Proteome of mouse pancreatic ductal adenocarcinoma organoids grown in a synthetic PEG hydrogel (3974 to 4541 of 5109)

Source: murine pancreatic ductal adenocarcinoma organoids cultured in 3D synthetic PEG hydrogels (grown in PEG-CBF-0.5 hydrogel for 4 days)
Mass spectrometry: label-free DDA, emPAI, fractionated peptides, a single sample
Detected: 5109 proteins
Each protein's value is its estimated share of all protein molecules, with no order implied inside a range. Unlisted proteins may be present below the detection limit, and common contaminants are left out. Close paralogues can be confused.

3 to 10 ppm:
Protein AAR2 homolog (Aar2)
ATP-binding cassette sub-family C member 3 (Abcc3)
Palmitoyl-protein thioesterase ABHD10, mitochondrial (Abhd10)
BRCA1-A complex subunit Abraxas 1 (Abraxas1)
Lysosomal acid phosphatase (Acp2)
Acetyl-coenzyme A synthetase 2-like, mitochondrial (Acss1)
Aminoacylase-1 (Acy1)
Disintegrin and metalloproteinase domain-containing protein 10 (Adam10)
Disintegrin and metalloproteinase domain-containing protein 17 (Adam17)
Adhesion G protein-coupled receptor E5 (Adgre5)
Adhesion G-protein coupled receptor G1 (Adgrg1)
Actin filament-associated protein 1-like 1 (Afap1l1)
ATPase family gene 2 protein homolog A (Afg2a)
Kynurenine formamidase (Afmid)
Protein argonaute-2 (Ago2)
1-acyl-sn-glycerol-3-phosphate acyltransferase epsilon (Agpat5)
Aryl hydrocarbon receptor (Ahr)
Axin interactor, dorsalization-associated protein (Aida)
A-kinase anchor protein 10, mitochondrial (Akap10)
A-kinase anchor protein 13 (Akap13)
A-kinase anchor protein 8-like (Akap8l)
A-kinase anchor protein 9 (Akap9)
Aldo-keto reductase family 1 member C18 (Akr1c18)
RAC-beta serine/threonine-protein kinase (Akt2)
Alpha-1,2-mannosyltransferase ALG9 (Alg9)
tRNA (carboxymethyluridine(34)-5-O)-methyltransferase ALKBH8 (Alkbh8)
Ankyrin repeat domain-containing protein 13A (Ankrd13a)
Serine/threonine-protein phosphatase 6 regulatory ankyrin repeat subunit A (Ankrd28)
Ankyrin repeat and SAM domain-containing protein 1A (Anks1a)
Anoctamin-10 (Ano10)
DCC-interacting protein 13-alpha (Appl1)
Rho GTPase-activating protein 12 (Arhgap12)
Rho GTPase-activating protein 17 (Arhgap17)
Armadillo repeat-containing protein 10 (Armc10)
Beta-arrestin-2 (Arrb2)
V-type proton ATPase subunit S1 (Atp6ap1)
Renin receptor (Atp6ap2)
Phospholipid-transporting ATPase IC (Atp8b1)
Probable phospholipid-transporting ATPase IIA (Atp9a)
Cell death regulator Aven (Aven)
Beta-1,3-galactosyltransferase 6 (B3galt6)
N-acetyllactosaminide beta-1,3-N-acetylglucosaminyltransferase 3 (B3gnt3)
Branched-chain alpha-ketoacid dehydrogenase kinase (Bckdk)
Biorientation of chromosomes in cell division protein 1-like 1 (Bod1l)
BRCA1-associated protein (Brap)
Breast cancer metastasis-suppressor 1-like protein (Brms1l)
B box and SPRY domain-containing protein (Bspry)
Mitotic checkpoint serine/threonine-protein kinase BUB1 (Bub1)
C1GALT1-specific chaperone 1 (C1galt1c1)
Cell adhesion molecule 1 (Cadm1)
Carnosine N-methyltransferase (Carnmt1)
Probable cysteine--tRNA ligase, mitochondrial (Cars2)
Protein CASC3 (Casc3)
Peripheral plasma membrane protein CASK (Cask)
Caspase-7 (Casp7)
E3 ubiquitin-protein ligase Hakai (Cbll1)
Cyclin-A2 (Ccna2)
G1/S-specific cyclin-D3 (Ccnd3)
Serine/threonine-protein kinase MRCK gamma (Cdc42bpg)
CUB domain-containing protein 1 (Cdcp1)
Cyclin-dependent kinase 12 (Cdk12)
Threonylcarbamoyladenosine tRNA methylthiotransferase (Cdkal1)
Centromere protein H (Cenph)
Centrosomal protein of 41 kDa (Cep41)
Cilia- and flagella-associated protein 298 (Cfap298)
Cilia- and flagella-associated protein 36 (Cfap36)
Complement factor B (Cfb)
Cyclic GMP-AMP synthase (Cgas)
Cingulin-like protein 1 (Cgnl1)
Chromodomain-helicase-DNA-binding protein 1 (Chd1)
Chromodomain-helicase-DNA-binding protein 8 (Chd8)
Serine/threonine-protein kinase Chk2 (Chek2)
Carbohydrate sulfotransferase 14 (Chst14)
Citron Rho-interacting kinase (Cit)
CLIP-associating protein 2 (Clasp2)
H(+)/Cl(-) exchange transporter 3 (Clcn3)
Dual specificity protein kinase CLK1 (Clk1)
Dual specificity protein kinase CLK3 (Clk3)
Calmin (Clmn)
Lipid scramblase CLPTM1L (Clptm1l)
Calsyntenin-1 (Clstn1)
CCR4-NOT transcription complex subunit 4 (Cnot4)
CCR4-NOT transcription complex subunit 8 (Cnot8)
Coilin (Coil)
Collagen alpha-1(XVIII) chain (Col18a1)
Collagen alpha-2(IV) chain (Col4a2)
Catechol O-methyltransferase (Comt)
Ubiquinone biosynthesis protein COQ4 homolog, mitochondrial (Coq4)
Coronin-7 (Coro7)
Carnitine O-palmitoyltransferase 1, liver isoform (Cpt1a)
Complement component receptor 1-like protein (Cr1l)
Protein disulfide isomerase Creld1 (Creld1)
Peroxisomal carnitine O-octanoyltransferase (Crot)
CREB-regulated transcription coactivator 2 (Crtc2)
CST complex subunit CTC1 (Ctc1)
Dipeptidyl peptidase 1 (Ctsc)
Cytoplasmic tRNA 2-thiolation protein 1 (Ctu1)
CWF19-like protein 2 (Cwf19l2)
Dystroglycan 1 (Dag1)
Death-associated protein kinase 3 (Dapk3)
Aspartate--tRNA ligase, mitochondrial (Dars2)
mRNA-decapping enzyme 1A (Dcp1a)
m7GpppN-mRNA hydrolase (Dcp2)
DNA damage-binding protein 2 (Ddb2)
Phospholipase DDHD1 (Ddhd1)
Protein DDI1 homolog 2 (Ddi2)
ATP-dependent RNA helicase DDX55 (Ddx55)
DENN domain-containing protein 11 (Dennd11)
Protein DENND6A (Dennd6a)
Deoxyribose-phosphate aldolase (Dera)
Decreased expression in renal and prostate cancer protein (Derpc)
Short-chain dehydrogenase/reductase 3 (Dhrs3)
ATP-dependent DNA/RNA helicase DHX36 (Dhx36)
ATP-dependent RNA helicase DHX8 (Dhx8)
Diablo IAP-binding mitochondrial protein (Diablo)
Death-inducer obliterator 1 (Dido1)
Disks large-associated protein 4 (Dlgap4)
DNA replication ATP-dependent helicase/nuclease DNA2 (Dna2)
Deoxynucleotidyltransferase terminal-interacting protein 1 (Dnttip1)
Dedicator of cytokinesis protein 11 (Dock11)
Diphthine methyl ester synthase (Dph5)
Diphthine methyltransferase (Dph7)
Dipeptidyl peptidase 4 (Dpp4)
Dystrobrevin beta (Dtnb)
RNA/RNP complex-1-interacting phosphatase (Dusp11)
Decapping and exoribonuclease protein (Dxo)
Evolutionarily conserved signaling intermediate in Toll pathway, mitochondrial (Ecsit)
Protein-lysine N-methyltransferase EEF2KMT (Eef2kmt)
Epidermal growth factor receptor (Egfr)
Etoposide-induced protein 2.4 (Ei24)
Eukaryotic translation initiation factor 4E transporter (Eif4enif1)
ETS-related transcription factor Elf-1 (Elf1)
ETS-related transcription factor Elf-2 (Elf2)
RNA polymerase II elongation factor ELL (Ell)
ELMO domain-containing protein 2 (Elmod2)
Elongin-A (Eloa)
Echinoderm microtubule-associated protein-like 1 (Eml1)
Histone acetyltransferase p300 (Ep300)
Band 4.1-like protein 1 (Epb41l1)
Ephrin type-A receptor 4 (Epha4)
Ephrin type-B receptor 3 (Ephb3)
Epidermal growth factor receptor kinase substrate 8-like protein 1 (Eps8l1)
Receptor tyrosine-protein kinase erbB-2 (Erbb2)
DNA excision repair protein ERCC-1 (Ercc1)
General transcription and DNA repair factor IIH helicase subunit XPD (Ercc2)
General transcription and DNA repair factor IIH helicase/translocase subunit XPB (Ercc3)
DNA repair endonuclease XPF (Ercc4)
Endoplasmic reticulum-Golgi intermediate compartment protein 2 (Ergic2)
Transcription factor ETV6 (Etv6)
Exocyst complex component 5 (Exoc5)
Exocyst complex component 6 (Exoc6)
Nuclease EXOG, mitochondrial (Exog)
Exostosin-2 (Ext2)
Histone-lysine N-methyltransferase EZH2 (Ezh2)
40-kDa huntingtin-associated protein (F8a1)
Fatty-acid amide hydrolase 1 (Faah)
Fatty acid desaturase 3 (Fads3)
Protein FAM110C (Fam110c)
Fanconi anemia group I protein homolog (Fanci)
FERM, ARHGEF and pleckstrin domain-containing protein 1 (Farp1)
FAST kinase domain-containing protein 2, mitochondrial (Fastkd2)
F-box only protein 38 (Fbxo38)
F-box only protein 4 (Fbxo4)
F-box only protein 7 (Fbxo7)
F-BAR domain only protein 2 (Fcho2)
Protein fem-1 homolog B (Fem1b)
FYVE, RhoGEF and PH domain-containing protein 3 (Fgd3)
FK506-binding protein 15 (Fkbp15)
FAD synthase (Flad1)
Forkhead box protein K1 (Foxk1)
Forkhead box protein P4 (Foxp4)
Galactoside alpha-(1,2)-fucosyltransferase 2 (Fut2)
Gamma-aminobutyric acid receptor subunit pi (Gabrp)
Large ribosomal subunit protein mL64 (Gadd45gip1)
Galactocerebrosidase (Galc)
Galactose mutarotase (Galm)
DNA replication complex GINS protein PSF1 (Gins1)
ARF GTPase-activating protein GIT2 (Git2)
Beta-galactosidase (Glb1)
Dihydroxyacetone phosphate acyltransferase (Gnpat)
N-acetylglucosamine-6-sulfatase (Gns)
Protein GOLM2 (Golm2)
Golgi SNAP receptor complex member 1 (Gosr1)
G-patch domain and KOW motifs-containing protein (Gpkow)
GPN-loop GTPase 1 (Gpn1)
Golgi pH regulator (Gpr89)
G-protein-signaling modulator 1 (Gpsm1)
Alanine aminotransferase 2 (Gpt2)
Grainyhead-like protein 2 homolog (Grhl2)
Growth hormone-regulated TBC protein 1 (Grtp1)
General transcription factor IIH subunit 2 (Gtf2h2)
General transcription factor IIH subunit 4 (Gtf2h4)
General transcription factor 3C polypeptide 1 (Gtf3c1)
Putative GTP-binding protein 6 (Gtpbp6)
Beta-glucuronidase (Gusb)
HAUS augmin-like complex subunit 4 (Haus4)
Haloacid dehalogenase-like hydrolase domain-containing 5 (Hdhd5)
Heparan-alpha-glucosaminide N-acetyltransferase (Hgsnat)
HIRA-interacting protein 3 (Hirip3)
High mobility group protein 20A (Hmg20a)
Hepatocyte nuclear factor 1-beta (Hnf1b)
Protein Hook homolog 3 (Hook3)
4-hydroxyphenylpyruvate dioxygenase-like protein (Hpdl)
Heparan sulfate 2-O-sulfotransferase 1 (Hs2st1)
Huntingtin (Htt)
Interferon-induced 35 kDa protein homolog (Ifi35)
Interferon gamma receptor 1 (Ifngr1)
Interferon-related developmental regulator 1 (Ifrd1)
Interleukin-33 (Il33)
Inverted formin-2 (Inf2)
Inositol polyphosphate 1-phosphatase (Inpp1)
Phosphatidylinositol 3,4,5-trisphosphate 5-phosphatase 2 (Inppl1)
Integrator complex subunit 10 (Ints10)
Integrator complex subunit 2 (Ints2)
Integrator complex subunit 6 (Ints6)
Immunity-related GTPase family M protein 1 (Irgm1)
Insulin receptor substrate 1 (Irs1)
Isochorismatase domain-containing protein 1 (Isoc1)
Integrin beta-6 (Itgb6)
Protein IWS1 homolog (Iws1)
Tyrosine-protein kinase JAK1 (Jak1)
Histone acetyltransferase KAT5 (Kat5)
Kelch repeat and BTB domain-containing protein 11 (Kbtbd11)
Lysine-specific histone demethylase 1B (Kdm1b)
Lysine-specific demethylase 3A (Kdm3a)
Lysine-specific demethylase 3B (Kdm3b)
KH homology domain-containing protein 4 (Khdc4)
Kinesin-like protein KIF1B (Kif1b)
Kinesin-like protein KIF1C (Kif1c)
Kinesin-like protein KIF21A (Kif21a)
Kinesin-associated protein 3 (Kifap3)
Kin of IRRE-like protein 1 (Kirrel1)
Krueppel-like factor 13 (Klf13)
Krueppel-like factor 5 (Klf5)
Kelch domain-containing protein 10 (Klhdc10)
Lysine-rich nucleolar protein 1 (Knop1)
Small kinetochore-associated protein (Knstrn)
Kinetochore-associated protein 1 (Kntc1)
Laminin subunit gamma-2 (Lamc2)
Probable leucine--tRNA ligase, mitochondrial (Lars2)
Lipopolysaccharide-binding protein (Lbp)
Leukocyte receptor cluster member 8 homolog (Leng8)
LETM1 domain-containing protein 1 (Letmd1)
Legumain (Lgmn)
Lipoyl amidotransferase LIPT1, mitochondrial (Lipt1)
Lethal(2) giant larvae protein homolog 1 (Llgl1)
VIP36-like protein (Lman2l)
G-protein coupled receptor-associated protein LMBRD2 (Lmbrd2)
Leucine-rich repeat and calponin homology domain-containing protein 1 (Lrch1)
Leucine-rich repeat and calponin homology domain-containing protein 4 (Lrch4)
E3 ubiquitin-protein ligase LRSAM1 (Lrsam1)
Leucine-rich repeat and WD repeat-containing protein 1 (LRWD1)
Large subunit GTPase 1 homolog (Lsg1)
U7 snRNA-associated Sm-like protein LSm11 (Lsm11)
E3 ubiquitin-protein transferase MAEA (Maea)
Membrane-associated guanylate kinase, WW and PDZ domain-containing protein 1 (Magi1)
Mucosa-associated lymphoid tissue lymphoma translocation protein 1 homolog (Malt1)
Endoplasmic reticulum mannosyl-oligosaccharide 1,2-alpha-mannosidase (Man1b1)
Alpha-mannosidase 2C1 (Man2c1)
Beta-mannosidase (Manba)
Dual specificity mitogen-activated protein kinase kinase 7 (Map2k7)
Mitogen-activated protein kinase kinase kinase kinase 4 (Map4k4)
MAP7 domain-containing protein 1 (Map7d1)
Mitogen-activated protein kinase 7 (Mapk7)
Myc-associated zinc finger protein (Maz)
Methyl-CpG-binding domain protein 1 (Mbd1)
Histone-lysine N-methyltransferase MECOM (Mecom)
7SK snRNA methylphosphate capping enzyme (Mepce)
Hepatocyte growth factor receptor (Met)
eEF1A lysine and N-terminal methyltransferase (Mettl13)
Mitochondrial fission factor (Mff)
Mitofusin-1 (Mfn1)
Mitofusin-2 (Mfn2)
Melanoma inhibitory activity protein 2 (Mia2)
Calcium uptake protein 1, mitochondrial (Micu1)
Ubiquitin carboxyl-terminal hydrolase MINDY-3 (Mindy3)
Misshapen-like kinase 1 (Mink1)
Multiple inositol polyphosphate phosphatase 1 (Minpp1)
Muskelin (Mkln1)
Cobalamin trafficking protein CblD (Mmadhc)
MMS19 nucleotide excision repair protein homolog (Mms19)
Protein MON2 homolog (Mon2)
rRNA methyltransferase 1, mitochondrial (Mrm1)
Large ribosomal subunit protein mL38 (Mrpl38)
Myocardin-related transcription factor A (Mrtfa)
Myocardin-related transcription factor B (Mrtfb)
DNA mismatch repair protein Msh3 (Msh3)
Phosphatidylinositol-3,5-bisphosphate 3-phosphatase MTMR6 (Mtmr6)
Poly(A) RNA polymerase, mitochondrial (Mtpap)
Peptide chain release factor 1-like, mitochondrial (Mtrf1l)
Multivesicular body subunit 12A (Mvb12a)
Unconventional myosin-IXb (Myo9b)
NGFI-A-binding protein 1 (Nab1)
NGFI-A-binding protein 2 (Nab2)
N-acetyl-D-glucosamine kinase (Nagk)
Nicotinate phosphoribosyltransferase (Naprt)
Neurobeachin (Nbea)
Neurobeachin-like protein 2 (Nbeal2)
Condensin-2 complex subunit G2 (Ncapg2)
Condensin-2 complex subunit H2 (Ncaph2)
Neurochondrin (Ncdn)
Nuclear receptor coactivator 3 (Ncoa3)
NEDD4 family-interacting protein 2 (Ndfip2)
NADH dehydrogenase [ubiquinone] 1 alpha subcomplex assembly factor 4 (Ndufaf4)
Arginine-hydroxylase NDUFAF5, mitochondrial (Ndufaf5)
Protein NEDD1 (Nedd1)
NFATC2-interacting protein (Nfatc2ip)
Nuclear factor 1 B-type (Nfib)
Na(+)/H(+) exchange regulatory cofactor NHE-RF2 (Nherf2)
Nipped-B-like protein (Nipbl)
Nucleoside diphosphate kinase homolog 7 (Nme7)
Nitric oxide-associated protein 1 (Noa1)
Nucleolar protein 8 (Nol8)
Nucleolar MIF4G domain-containing protein 1 (Nom1)
Nuclear receptor subfamily 2 group F member 6 (Nr2f6)
Nuclear exosome regulator NRDE2 (Nrde2)
Histone-lysine N-methyltransferase NSD2 (Nsd2)
Iron-sulfur cluster transfer protein NUBPL (Nubpl)
ADP-ribose pyrophosphatase, mitochondrial (Nudt9)
FMR1-interacting protein NUFIP1 (Nufip1)
Nucleoporin NUP42 (Nup42)
Origin recognition complex subunit 6 (Orc6)
Oxysterol-binding protein-related protein 11 (Osbpl11)
Oxysterol-binding protein-related protein 3 (Osbpl3)
Ornithine transcarbamylase, mitochondrial (Otc)
OTU domain-containing protein 7B (Otud7b)
Phosphoprotein associated with glycosphingolipid-enriched microdomains 1 (Pag1)
Serine/threonine-protein kinase PAK 6 (Pak6)
Palladin (Palld)
4'-phosphopantetheine phosphatase (Pank4)
PAS domain-containing serine/threonine-protein kinase (Pask)
Pre-B-cell leukemia transcription factor 2 (Pbx2)
PCI domain-containing protein 2 (Pcid2)
Protein-L-isoaspartate O-methyltransferase domain-containing protein 2 (Pcmtd2)
Programmed cell death protein 2 (Pdcd2)
Peroxisomal ATPase PEX1 (Pex1)
Peroxisomal biogenesis factor 3 (Pex3)
Glucose 1,6-bisphosphate synthase (Pgm2l1)
Polyhomeotic-like protein 2 (Phc2)
PHD finger protein 10 (Phf10)
PH-interacting protein (Phip)
Phosphatidylinositol 4-kinase type 2-beta (Pi4k2b)
Phosphatidylinositol 4-kinase beta (Pi4kb)
E3 SUMO-protein ligase PIAS4 (Pias4)
Phosphatidylinositol 5-phosphate 4-kinase type-2 beta (Pip4k2b)
Phosphatidylinositol 5-phosphate 4-kinase type-2 gamma (Pip4k2c)
Pirin (Pir)
1-phosphatidylinositol 4,5-bisphosphate phosphodiesterase delta-3 (Plcd3)
1-phosphatidylinositol 4,5-bisphosphate phosphodiesterase eta-1 (Plch1)
5'-3' exonuclease PLD3 (Pld3)
Patatin-like phospholipase domain-containing protein 6 (Pnpla6)
GDP-fucose protein O-fucosyltransferase 1 (Pofut1)
DNA polymerase alpha subunit B (Pola2)
DNA polymerase epsilon catalytic subunit A (Pole)
DNA-directed RNA polymerase III subunit RPC6 (Polr3f)
POU domain, class 2, transcription factor 1 (Pou2f1)
Periphilin-1 (Pphln1)
Protoporphyrinogen oxidase (Ppox)
Apoptosis-stimulating of p53 protein 1 (Ppp1r13b)
RelA-associated inhibitor (Ppp1r13l)
Phostensin (Ppp1r18)
Serine/threonine-protein phosphatase 2A 56 kDa regulatory subunit alpha isoform (Ppp2r5a)
Palmitoyl-protein thioesterase 1 (Ppt1)
5'-AMP-activated protein kinase subunit gamma-2 (Prkag2)
Mitochondrial ribonuclease P catalytic subunit (Prorp)
Pre-mRNA-processing factor 39 (Prpf39)
Proteasome activator complex subunit 4 (Psme4)
Receptor-type tyrosine-protein phosphatase alpha (Ptpra)
Uncharacterized protein KIAA0930 homolog (Q3UE31)
Uncharacterized protein CXorf38 homolog (Q8C5K5)
UPF0415 protein C7orf25 homolog (Q91WD4)
Sulfhydryl oxidase 1 (Qsox1)
Queuine tRNA-ribosyltransferase accessory subunit 2 (Qtrt2)
Rab-3A-interacting protein (Rab3ip)
Rab GTPase-binding effector protein 1 (Rabep1)
Cell cycle checkpoint protein RAD1 (Rad1)
E3 ubiquitin-protein ligase RAD18 (Rad18)
RAD51-associated protein 1 (Rad51ap1)
RAF proto-oncogene serine/threonine-protein kinase (Raf1)
Ral GTPase-activating protein subunit alpha-2 (Ralgapa2)
Ral GTPase-activating protein subunit beta (Ralgapb)
Ras-specific guanine nucleotide-releasing factor RalGPS2 (Ralgps2)
Rap1 GTPase-activating protein 1 (Rap1gap)
Rap1 GTPase-activating protein 2 (Rap1gap2)
Ras GTPase-activating protein 2 (Rasa2)
Ras association domain-containing protein 1 (Rassf1)
Ribokinase (Rbks)
Retinoblastoma-like protein 1 (Rbl1)
RNA-binding protein 42 (Rbm42)
RNA-binding protein 45 (Rbm45)
RCC1 and BTB domain-containing protein 1 (Rcbtb1)
Reticulocalbin-2 (Rcn2)
Retinol dehydrogenase 13 (Rdh13)
Retinol dehydrogenase 14 (Rdh14)
Proto-oncogene c-Rel (Rel)
RalBP1-associated Eps domain-containing protein 1 (Reps1)
Inactive rhomboid protein 1 (Rhbdf1)
Rapamycin-insensitive companion of mTOR (Rictor)
Ras and Rab interactor 1 (Rin1)
E3 ubiquitin-protein ligase RMND5A (Rmnd5a)
Ribonuclease T2 (Rnaset2)
RNA-binding protein with serine-rich domain 1 (Rnps1)
Protein XRP2 (Rp2)
RNA polymerase II-associated protein 1 (Rpap1)
Regulation of nuclear pre-mRNA domain-containing protein 1A (Rprd1a)
Regulation of nuclear pre-mRNA domain-containing protein 2 (Rprd2)
RNA polymerase I-specific transcription initiation factor RRN3 (Rrn3)
Ribosomal RNA-processing protein 8 (Rrp8)
Lysine-specific demethylase 9 (Rsbn1)
Serine/Arginine-related protein 53 (Rsrc1)
Arginine/serine-rich coiled-coil protein 2 (Rsrc2)
Arginine/serine-rich protein 1 (Rsrp1)
Runt-related transcription factor 1 (Runx1)
Runt-related transcription factor 2 (Runx2)
RWD domain-containing protein 2B (Rwdd2b)
Protein SAAL1 (Saal1)
Protein salvador homolog 1 (Sav1)
Myotubularin-related protein 5 (Sbf1)
SR-related and CTD-associated factor 8 (Scaf8)
Lysosome membrane protein 2 (Scarb2)
Sciellin (Scel)
Sec1 family domain-containing protein 2 (Scfd2)
Splicing regulator SDE2 (Sde2)
Selenide, water dikinase 2 (Sephs2)
Serine incorporator 3 (Serinc3)
Histone-lysine N-methyltransferase SETD7 (Setd7)
E3 ubiquitin-protein ligase SH3RF1 (Sh3rf1)
SH3 domain-containing YSC84-like protein 1 (Sh3yl1)
Leucine-rich repeat protein SHOC-2 (Shoc2)
Sialate O-acetylesterase (Siae)
Signal-induced proliferation-associated 1-like protein 3 (Sipa1l3)
NAD-dependent protein deacetylase sirtuin-2 (Sirt2)
NAD-dependent protein deacetylase sirtuin-7 (Sirt7)
SLAIN motif-containing protein 2 (Slain2)
Solute carrier family 12 member 4 (Slc12a4)
Solute carrier family 12 member 9 (Slc12a9)
Solute carrier family 25 member 35 (Slc25a35)
Long-chain fatty acid transport protein 3 (Slc27a3)
Equilibrative nucleoside transporter 2 (Slc29a2)
Proton-coupled zinc antiporter SLC30A5 (Slc30a5)
CMP-sialic acid transporter (Slc35a1)
Solute carrier family 35 member E1 (Slc35e1)
Solute carrier family 35 member F5 (Slc35f5)
Solute carrier family 35 member F6 (Slc35f6)
Choline transporter-like protein 1 (Slc44a1)
Choline transporter-like protein 2 (Slc44a2)
Choline transporter-like protein 3 (Slc44a3)
Sodium- and chloride-dependent glycine transporter 1 (Slc6a9)
Cystine/glutamate transporter (Slc7a11)
Sodium/hydrogen exchanger 8 (Slc9a8)
Mothers against decapentaplegic homolog 1 (Smad1)
Stromal membrane-associated protein 2 (Smap2)
Structural maintenance of chromosomes protein 5 (Smc5)
Nonsense-mediated mRNA decay factor SMG8 (Smg8)
Acid sphingomyelinase-like phosphodiesterase 3b (Smpdl3b)
Smad nuclear-interacting protein 1 (Snip1)
Sorting nexin-16 (Snx16)
Sorting nexin-7 (Snx7)
Sterol O-acyltransferase 1 (Soat1)
Son of sevenless homolog 1 (Sos1)
Cytospin-B (Specc1)
Cytospin-A (Specc1l)
Mitochondrial inner membrane m-AAA protease component paraplegin (Spg7)
Sphingosine kinase 2 (Sphk2)
S1 RNA-binding domain-containing protein 1 (Srbd1)
SLIT-ROBO Rho GTPase-activating protein 2 (Srgap2)
Serine/arginine repetitive matrix protein 1 (Srrm1)
Protein phosphatase Slingshot homolog 3 (Ssh3)
STAM-binding protein (Stambp)
Signal transducer and transcription activator 6 (Stat6)
Serine/threonine-protein kinase 10 (Stk10)
Syntaxin-16 (Stx16)
Sin3 histone deacetylase corepressor complex component SDS3 (Suds3)
SUN domain-containing protein 1 (Sun1)
STAGA complex 65 subunit gamma (Supt7l)
Polycomb protein Suz12 (Suz12)
Synaptojanin-1 (Synj1)
Transcriptional adapter 3 (Tada3)
Transcription initiation factor TFIID subunit 6 (Taf6)
TAF6-like RNA polymerase II p300/CBP-associated factor-associated factor 65 kDa subunit 6L (Taf6l)
Transcription initiation factor TFIID subunit 7 (Taf7)
Transmembrane anterior posterior transformation protein 1 (Tapt1)
Protein TASOR (Tasor)
TBC1 domain family member 17 (Tbc1d17)
TBC1 domain family member 22A (Tbc1d22a)
TBC1 domain family member 2B (Tbc1d2b)
TBC1 domain family member 8B (Tbc1d8b)
TBC1 domain family member 9B (Tbc1d9b)
G/T mismatch-specific thymine DNA glycosylase (Tdg)
Transcription elongation factor, mitochondrial (Tefm)
Telomeric repeat-binding factor 2 (Terf2)
Testis-expressed protein 30 (Tex30)
Transcription factor Dp-1 (Tfdp1)
Probable tRNA(His) guanylyltransferase (Thg1l)
tRNA (guanine(6)-N(2))-methyltransferase THUMP3 (Thumpd3)
Tubulointerstitial nephritis antigen-like (Tinagl1)
Tight junction-associated protein 1 (Tjap1)
Talin-2 (Tln2)
Transmembrane and coiled-coil domain-containing protein 6 (Tmco6)
Transmembrane protein 120A (Tmem120a)
Transmembrane protein 245 (Tmem245)
TNFAIP3-interacting protein 1 (Tnip1)
Trinucleotide repeat-containing gene 6B protein (Tnrc6b)
DNA topoisomerase 2-binding protein 1 (Topbp1)
Torsin-1A (Tor1a)
TNF receptor-associated factor 2 (Traf2)
Trafficking protein particle complex subunit 11 (Trappc11)
Transcription intermediary factor 1-alpha (Trim24)
Zinc finger protein RFP (Trim27)
Tripartite motif-containing protein 3 (Trim3)
E3 ubiquitin-protein ligase TRIM65 (Trim65)
TRIO and F-actin-binding protein (Triobp)
tRNA methyltransferase 10 homolog A (Trmt10a)
tRNA (guanine(27)-N(2))-dimethyltransferase (Trmt1l)
Transformation/transcription domain-associated protein (Trrap)
tRNA-splicing endonuclease subunit Sen2 (Tsen2)
Transcription termination factor 1 (Ttf1)
Alpha-tocopherol transfer protein-like (Ttpal)
Gamma-tubulin complex component 2 (Tubgcp2)
Gamma-tubulin complex component 3 (Tubgcp3)
Dolichyl-diphosphooligosaccharide--protein glycosyltransferase subunit TUSC3 (Tusc3)
Thioredoxin reductase 3 (Txnrd3)
S-adenosyl-L-methionine-dependent tRNA 4-demethylwyosine synthase TYW1 (Tyw1)
tRNA wybutosine-synthesizing protein 5 (Tyw5)
E3 ubiquitin-protein ligase UBR2 (Ubr2)
UBX domain-containing protein 6 (Ubxn6)
UBX domain-containing protein 7 (Ubxn7)
Uridine-cytidine kinase-like 1 (Uckl1)
Ufm1-specific protease 2 (Ufsp2)
BRCA1-A complex subunit RAP80 (Uimc1)
Protein unc-13 homolog D (Unc13d)
RING finger protein unkempt homolog (Unk)
Uracil phosphoribosyltransferase homolog (Uprt)
Ubiquitin carboxyl-terminal hydrolase 19 (Usp19)
Ubiquitin carboxyl-terminal hydrolase 24 (Usp24)
Ubiquitin carboxyl-terminal hydrolase 36 (Usp36)
Ubiquitin carboxyl-terminal hydrolase 48 (Usp48)
rRNA-processing protein UTP23 homolog (Utp23)
Transcription cofactor vestigial-like protein 4 (Vgll4)
Villin-like protein (Vill)
Protein virilizer homolog (Virma)
Vacuolar protein sorting-associated protein 11 homolog (Vps11)
Vacuolar protein sorting-associated protein 37A (Vps37a)
Vacuolar protein sorting-associated protein 37B (Vps37b)
Serine/threonine-protein kinase VRK2 (Vrk2)
V-set and immunoglobulin domain-containing protein 10 (Vsig10)
Vesicle transport through interaction with t-SNAREs homolog 1A (Vti1a)
WD repeat and FYVE domain-containing protein 1 (Wdfy1)
WD repeat-containing protein 37 (Wdr37)
WD repeat-containing protein 41 (Wdr41)
WD repeat-containing protein 53 (Wdr53)
WD repeat-containing protein 54 (Wdr54)
WD repeat-containing protein 55 (Wdr55)
Protein Wiz (Wiz)
E3 ubiquitin-protein ligase XIAP (Xiap)
Zinc finger CCCH domain-containing protein 13 (Zc3h13)
Zinc finger CCCH domain-containing protein 4 (Zc3h4)
Palmitoyltransferase ZDHHC13 (Zdhhc13)
Palmitoyltransferase ZDHHC5 (Zdhhc5)
mRNA decay activator protein ZFP36L1 (Zfp36l1)
Zinc finger protein-like 1 (Zfpl1)
Zinc finger FYVE domain-containing protein 1 (Zfyve1)
Abscission/NoCut checkpoint regulator (Zfyve19)
Zinc finger MYM-type protein 2 (Zmym2)
Zinc finger protein 143 (Znf143)
Zinc finger protein 638 (Znf638)
Zinc finger protein 687 (Znf687)
Zinc finger HIT domain-containing protein 2 (Znhit2)